utp25 – U3 small nucleolar RNA-associated protein 25 homolog in Danio rerio

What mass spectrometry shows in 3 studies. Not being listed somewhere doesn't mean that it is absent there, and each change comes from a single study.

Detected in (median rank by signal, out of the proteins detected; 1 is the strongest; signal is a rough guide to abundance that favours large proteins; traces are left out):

  PAC2 cells: no. 3100 of 6400 (1 study)
  liver: no. 2900 of 5200 (1 study)
  larval trunk: no. 4000 of 6800 (1 study)